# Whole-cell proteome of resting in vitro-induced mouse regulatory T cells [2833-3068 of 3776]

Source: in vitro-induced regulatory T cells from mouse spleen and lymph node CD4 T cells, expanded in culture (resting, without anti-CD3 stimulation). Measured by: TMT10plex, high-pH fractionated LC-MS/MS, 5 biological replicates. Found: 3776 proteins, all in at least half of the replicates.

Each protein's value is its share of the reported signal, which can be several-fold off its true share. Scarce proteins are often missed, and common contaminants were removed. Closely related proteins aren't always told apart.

• Solute carrier family 4 (anion exchanger), member 1, adaptor protein (Slc4a1ap) [36 ppm]
• Probable ATP-dependent RNA helicase DHX35 (Dhx35) [36 ppm]
• IgE-binding protein (Iap) [36 ppm]
• Interferon gamma receptor 1 (Ifngr1) [36 ppm]
• Nucleolar pre-ribosomal-associated protein 1 (Urb1) [36 ppm]
• Lysine-specific demethylase 9 (Rsbn1) [36 ppm]
• DNA topoisomerase 3-beta-1 (Top3b) [36 ppm]
• Nucleobindin-2 (Nucb2) [36 ppm]
• Ubiquitin conjugation factor E4 A (Ube4a) [36 ppm]
• Calcineurin-binding protein cabin-1 (Cabin1) [36 ppm]
• Adenomatous polyposis coli protein (Apc) [36 ppm]
• PITH domain-containing protein 1 (Pithd1) [36 ppm]
• Sorting nexin-15 (Snx15) [36 ppm]
• SLAM family member 5 (Cd84) [36 ppm]
• Exportin-1 (Xpo1) [36 ppm]
• PRA1 family protein 2 (Praf2) [36 ppm]
• SCL-interrupting locus protein homolog (Stil) [36 ppm]
• X-ray repair cross-complementing protein 5 (Xrcc5) [36 ppm]
• Centromere protein L (Cenpl) [36 ppm]
• Transmembrane protein 245 (Tmem245) [36 ppm]
• Ribosome biogenesis protein SLX9 homolog (Slx9) [36 ppm]
• Bromodomain-containing protein 7 (Brd7) [36 ppm]
• Stromal interaction molecule 1 (Stim1) [36 ppm]
• BRCA1-associated protein (Brap) [36 ppm]
• Rab3 GTPase-activating protein catalytic subunit (Rab3gap1) [36 ppm]
• Signal recognition particle receptor subunit beta (Srprb) [36 ppm]
• Forkhead box protein P1 (Foxp1) [36 ppm]
• Exosome complex component RRP46 (Exosc5) [36 ppm]
• RAD51-associated protein 1 (Rad51ap1) [36 ppm]
• Heterogeneous nuclear ribonucleoprotein H2 (Hnrnph2) [36 ppm]
• Calcipressin-3 (Rcan3) [36 ppm]
• NKAP domain containing 1 (Nkapd1) [35 ppm]
• EH domain-binding protein 1-like protein 1 (Ehbp1l1) [35 ppm]
• Methyl-CpG-binding domain protein 3 (Mbd3) [35 ppm]
• Serine/threonine-protein kinase RIO2 (Riok2) [35 ppm]
• Transcription factor MafK (Mafk/Mafg/Maff) [35 ppm]
• Heat shock factor protein 1 (Hsf1) [35 ppm]
• Nuclear factor related to kappa-B-binding protein (Nfrkb) [35 ppm]
• KAT8 regulatory NSL complex subunit 1 (Kansl1) [35 ppm]
• Synaptopodin (Synpo) [35 ppm]
• LIM domain-containing protein 1 (Limd1) [35 ppm]
• DnaJ homolog subfamily C member 10 (Dnajc10) [35 ppm]
• UDP-glucose 4-epimerase (Gale) [35 ppm]
• Set1/Ash2 histone methyltransferase complex subunit ASH2 (Ash2l) [35 ppm]
• Ataxin-10 (Atxn10) [35 ppm]
• Eukaryotic translation initiation factor 4E type 2 (Eif4e2) [35 ppm]
• Xylosyltransferase 1 (Xylt1) [35 ppm]
• Conserved oligomeric Golgi complex subunit 8 (Cog8) [35 ppm]
• Trichoplein keratin filament-binding protein (Tchp) [35 ppm]
• Chitobiosyldiphosphodolichol beta-mannosyltransferase (Alg1) [35 ppm]
• WD repeat-containing protein 76 (Wdr76) [35 ppm]
• Transcription factor SPT20 homolog (Supt20h) [35 ppm]
• Thyroid hormone receptor interactor 11 (Trip11) [35 ppm]
• Holocytochrome c-type synthase (Hccs) [35 ppm]
• Apolipoprotein B receptor (Apobr) [35 ppm]
• Adenosine kinase (Adk) [35 ppm]
• DDB1- and CUL4-associated factor 13 (Dcaf13) [35 ppm]
• Translation initiation factor IF-3, mitochondrial (Mtif3) [35 ppm]
• Histone-lysine N-methyltransferase SUV39H2 (Suv39h2) [35 ppm]
• Protein PAT1 homolog 1 (Patl1) [35 ppm]
• Trafficking protein particle complex subunit 13 (Trappc13) [35 ppm]
• THO complex subunit 6 homolog (Thoc6) [35 ppm]
• Ribosome quality control complex subunit NEMF (Nemf) [35 ppm]
• Mitochondrial proton/calcium exchanger protein (Letm1) [35 ppm]
• Inositol 1,4,5-triphosphate receptor associated 2 (Irag2) [35 ppm]
• Dehydrogenase/reductase SDR family member 7B (Dhrs7b) [35 ppm]
• Tonsoku-like protein (Tonsl) [35 ppm]
• Vesicle transport through interaction with t-SNAREs homolog 1B (Vti1b) [35 ppm]
• AN1-type zinc finger protein 2B (Zfand2b) [35 ppm]
• Bifunctional methylenetetrahydrofolate dehydrogenase/cyclohydrolase, mitochondrial (Mthfd2/Mthfd2l) [35 ppm]
• Peptide-N(4)-(N-acetyl-beta-glucosaminyl)asparagine amidase (Ngly1) [35 ppm]
• Alpha-centractin (Actr1a) [35 ppm]
• Exosome complex exonuclease RRP42 (Exosc7) [34 ppm]
• Syntaxin-8 (Stx8) [34 ppm]
• Centrosomal protein CCDC61 (Ccdc61) [34 ppm]
• Cleavage stimulation factor subunit 2 tau variant (Cstf2t) [34 ppm]
• WD repeat-containing protein 37 (Wdr37) [34 ppm]
• DNA primase large subunit (Prim2) [34 ppm]
• Neurofilament heavy polypeptide (Nefh) [34 ppm]
• Transcription factor 20 (Tcf20) [34 ppm]
• Large ribosomal subunit protein mL39 (Mrpl39) [34 ppm]
• ADP-ribosylhydrolase ARH3 (Adprs) [34 ppm]
• Diacylglycerol kinase eta (Dgkh) [34 ppm]
• Elongator complex protein 1 (Elp1) [34 ppm]
• Tyrosine-protein kinase Lyn (Lyn) [34 ppm]
• Ceramide synthase 5 (Cers5) [34 ppm]
• Kinesin light chain 1 (Klc1) [34 ppm]
• E3 ubiquitin-protein ligase KCMF1 (Kcmf1) [34 ppm]
• Tumor necrosis factor alpha-induced protein 8-like protein 2 (Tnfaip8l2) [34 ppm]
• FK506-binding protein-like (Fkbpl) [34 ppm]
• MICOS complex subunit Mic27 (Apool) [34 ppm]
• Glycogen phosphorylase, liver form (Pygl/Pygm) [34 ppm]
• Centromere protein U (Cenpu) [34 ppm]
• Lethal(3)malignant brain tumor-like protein 3 (L3mbtl3) [34 ppm]
• Fibronectin type-III domain-containing protein 3A (Fndc3a) [34 ppm]
• Ring finger protein 113A2 (Rnf113a2) [34 ppm]
• Queuosine 5'-phosphate N-glycosylase/hydrolase (QNG1) [33 ppm]
• Histone-lysine N-methyltransferase EHMT1 (Ehmt1) [33 ppm]
• RNA exonuclease 4 (Rexo4) [33 ppm]
• Receptor-type tyrosine-protein phosphatase eta (Ptprj) [33 ppm]
• Dolichyl-diphosphooligosaccharide--protein glycosyltransferase subunit MAGT1 (Magt1) [33 ppm]
• Solute carrier family 12 member 2 (Slc12a2) [33 ppm]
• Protrudin (Zfyve27) [33 ppm]
• Serine/threonine-protein kinase SIK3 (Sik3) [33 ppm]
• Non-structural maintenance of chromosomes element 3 homolog (Nsmce3) [33 ppm]
• p21-activated protein kinase-interacting protein 1 (Pak1ip1) [33 ppm]
• V-type proton ATPase subunit C 1 (Atp6v1c1) [33 ppm]
• Acyl-CoA:lysophosphatidylglycerol acyltransferase 1 (Lpgat1) [33 ppm]
• Iron-sulfur cluster assembly factor IBA57, mitochondrial (Iba57) [33 ppm]
• RING finger protein unkempt homolog (Unk) [33 ppm]
• Serine-rich coiled-coil domain-containing protein 2 (Ccser2) [33 ppm]
• Transcription factor Dp-1 (Tfdp1) [33 ppm]
• GRIP and coiled-coil domain-containing protein 1 (Gcc1) [33 ppm]
• Cyclin-L2 (Ccnl2) [33 ppm]
• Serine/threonine-protein kinase 38 (Stk38) [33 ppm]
• RNA-binding protein 4 (Rbm4) [33 ppm]
• Shugoshin 1 (Sgo1) [33 ppm]
• SURP and G-patch domain-containing protein 1 (Sugp1) [33 ppm]
• E3 SUMO-protein ligase ZNF451 (Znf451) [33 ppm]
• Integrator complex subunit 7 (Ints7) [33 ppm]
• U7 snRNA-associated Sm-like protein LSm11 (Lsm11) [33 ppm]
• ER membrane protein complex subunit 10 (Emc10) [33 ppm]
• Transmembrane protein 131-like (Tmem131l) [33 ppm]
• Coiled-coil domain-containing protein 43 (Ccdc43) [33 ppm]
• U6 snRNA-associated Sm-like protein LSm8 (Lsm8) [33 ppm]
• Kinesin-like protein KIF7 (Kif7) [33 ppm]
• Structure-specific endonuclease subunit MUS81 (Mus81) [32 ppm]
• F-box/WD repeat-containing protein 8 (Fbxw8) [32 ppm]
• N(6)-adenosine-methyltransferase non-catalytic subunit METTL14 (Mettl14) [32 ppm]
• Retinoblastoma-like protein 1 (Rbl1) [32 ppm]
• Calmodulin-regulated spectrin-associated protein 2 (Camsap2) [32 ppm]
• Protein YIPF5 (Yipf5) [32 ppm]
• Ras-related protein Rab-2A (Rab2a/Rab2b) [32 ppm]
• Ras-related protein Ral-B (Ralb) [32 ppm]
• Cytochrome b-c1 complex subunit 9 (Uqcr10) [32 ppm]
• GTPase KRas (Kras) [32 ppm]
• Solute carrier family 38 member 10 (Slc38a10) [32 ppm]
• Tripartite motif-containing 12C (Trim12c) [32 ppm]
• AT-rich interactive domain-containing protein 3A (Arid3a) [32 ppm]
• Mortality factor 4-like protein 2 (Morf4l2) [32 ppm]
• DNA mismatch repair protein Msh3 (Msh3) [32 ppm]
• Mitochondrial import inner membrane translocase subunit Tim17-B (Timm17b) [32 ppm]
• Small ribosomal subunit protein bS1m (Mrps28) [32 ppm]
• Transcription regulator protein BACH2 (Bach2) [32 ppm]
• Phosphatidylinositol 4-kinase type 2-alpha (Pi4k2a) [32 ppm]
• ADP-ribosylation factor-like protein 6-interacting protein 4 (Arl6ip4) [32 ppm]
• NEDD8-conjugating enzyme UBE2F (Ube2f) [32 ppm]
• Serine protease HTRA2, mitochondrial (Htra2) [32 ppm]
• Histone-lysine N-methyltransferase SMYD3 (Smyd3) [32 ppm]
• Polypeptide N-acetylgalactosaminyltransferase 1 (Galnt1/Galnt13) [32 ppm]
• U6 snRNA-associated Sm-like protein LSm4 (Lsm4) [31 ppm]
• Mitochondrial fission factor (Mff) [31 ppm]
• L-xylulose reductase (Dcxr) [31 ppm]
• WASH complex subunit 5 (Washc5) [31 ppm]
• Retinol dehydrogenase 14 (Rdh14) [31 ppm]
• Immunoglobulin superfamily member 8 (Igsf8) [31 ppm]
• Propionyl-CoA carboxylase beta chain, mitochondrial (Pccb) [31 ppm]
• Chloride channel CLIC-like protein 1 (Clcc1) [31 ppm]
• Protein TANC1 (Tanc1) [31 ppm]
• Alpha-mannosidase 2 (Man2a1) [31 ppm]
• Small ribosomal subunit protein mS35 (Mrps35) [31 ppm]
• tRNA-splicing endonuclease subunit Sen54 (Tsen54) [31 ppm]
• ETS-related transcription factor Elf-2 (Elf2) [31 ppm]
• E3 ubiquitin-protein ligase SH3RF1 (Sh3rf1) [31 ppm]
• General transcription factor 3C polypeptide 2 (Gtf3c2) [31 ppm]
• Reticulocalbin-1 (Rcn1) [31 ppm]
• Cdc42-interacting protein 4 (Trip10) [31 ppm]
• Actin nucleation-promoting factor WASL (Wasl) [31 ppm]
• Biogenesis of lysosome-related organelles complex 1 subunit 2 (Bloc1s2) [31 ppm]
• Unconventional prefoldin RPB5 interactor (Uri1) [31 ppm]
• T-cell surface glycoprotein CD3 gamma chain (Cd3g) [31 ppm]
• Disintegrin and metalloproteinase domain-containing protein 19 (Adam19) [31 ppm]
• Ubiquitin carboxyl-terminal hydrolase CYLD (Cyld) [31 ppm]
• Abl interactor 2 (Abi2) [31 ppm]
• AT-rich interactive domain-containing protein 4B (Arid4b) [31 ppm]
• Lethal(2) giant larvae protein homolog 1 (Llgl1) [31 ppm]
• Protein THEMIS (Themis) [31 ppm]
• Three-prime repair exonuclease 1 (Trex1) [31 ppm]
• Importin subunit alpha-4 (Kpna3) [31 ppm]
• Very-long-chain enoyl-CoA reductase (Tecr) [31 ppm]
• URB2 ribosome biogenesis 2 homolog (S. cerevisiae) (Urb2) [31 ppm]
• Transportin-2 (Tnpo2) [31 ppm]
• Engulfment and cell motility protein 2 (Elmo2) [31 ppm]
• Putative lipid scramblase CLPTM1 (Clptm1) [31 ppm]
• Large ribosomal subunit protein uL2m (Mrpl2) [31 ppm]
• Mitochondrial dynamics protein MID51 (Mief1) [31 ppm]
• Mediator of RNA polymerase II transcription subunit 6 (Med6) [30 ppm]
• Thioredoxin-dependent peroxide reductase, mitochondrial (Prdx3) [30 ppm]
• Vesicle-associated membrane protein 8 (Vamp8) [30 ppm]
• Smoothelin (Smtn) [30 ppm]
• Guanine nucleotide-binding protein G(q) subunit alpha (Gnaq) [30 ppm]
• Thioredoxin domain-containing protein 5 (Txndc5) [30 ppm]
• DDB1- and CUL4-associated factor 5 (Dcaf5) [30 ppm]
• Gamma-tubulin complex component 2 (Tubgcp2) [30 ppm]
• Small ribosomal subunit protein uS7m (Mrps7) [30 ppm]
• Protein FAM136A (Fam136a) [30 ppm]
• Low-density lipoprotein receptor-related protein 10 (Lrp10) [30 ppm]
• Ribosomal biogenesis protein LAS1L (Las1l) [30 ppm]
• Ras-related protein Rab-37 (Rab37) [30 ppm]
• WD repeat-containing protein 55 (Wdr55) [30 ppm]
• Exportin-4 (Xpo4) [30 ppm]
• Fibronectin (Fn1) [30 ppm]
• Protein CIP2A (Cip2a) [30 ppm]
• Obg-like ATPase 1 (Ola1) [30 ppm]
• NFU1 iron-sulfur cluster scaffold homolog, mitochondrial (Nfu1) [30 ppm]
• Protein arginine N-methyltransferase 3 (Prmt3) [30 ppm]
• Propionyl-CoA carboxylase alpha chain, mitochondrial (Pcca) [30 ppm]
• Vacuolar protein sorting-associated protein 51 homolog (Vps51) [30 ppm]
• UDP-N-acetylhexosamine pyrophosphorylase (Uap1) [30 ppm]
• E3 ubiquitin-protein ligase ZNRF2 (Znrf2) [30 ppm]
• Vitamin K-dependent gamma-carboxylase (Ggcx) [30 ppm]
• Protein Aster-A (Gramd1a) [30 ppm]
• Probable cytosolic iron-sulfur protein assembly protein CIAO1 (Ciao1) [30 ppm]
• DNA-directed RNA polymerase I subunit RPA2 (Polr1b) [30 ppm]
• Transformation/transcription domain-associated protein (Trrap) [30 ppm]
• Shugoshin 2A (Sgo2a) [30 ppm]
• Pre-mRNA-splicing regulator WTAP (Wtap) [30 ppm]
• Vacuolar protein sorting-associated protein 33B (Vps33b) [30 ppm]
• Mesoderm induction early response protein 1 (Mier1) [30 ppm]
• Histone-lysine N-methyltransferase NSD2 (Nsd2) [30 ppm]
• Cyclin-dependent kinase 5 (Cdk5) [30 ppm]
• Leucine-rich repeat and calponin homology domain-containing protein 1 (Lrch1) [30 ppm]
• Fatty acid CoA ligase Acsl3 (Acsl3) [30 ppm]
• Endoribonuclease LACTB2 (Lactb2) [30 ppm]
• Uroporphyrinogen decarboxylase (Urod) [30 ppm]
• Protoporphyrinogen oxidase (Ppox) [30 ppm]
• Histone demethylase UTY (Uty) [29 ppm]
• Polymerase delta-interacting protein 2 (Poldip2) [29 ppm]
• Peptidyl-prolyl cis-trans isomerase F, mitochondrial (Ppif) [29 ppm]
• Src substrate cortactin (Cttn) [29 ppm]
• Syntaxin-18 (Stx18) [29 ppm]
• Ribosome-releasing factor 2, mitochondrial (Gfm2) [29 ppm]
• Protein lin-7 homolog C (Lin7c) [29 ppm]
• Mediator of RNA polymerase II transcription subunit 4 (Med4) [29 ppm]
• Opioid growth factor receptor (Ogfr) [29 ppm]
• 26S proteasome non-ATPase regulatory subunit 14 (Psmd14) [29 ppm]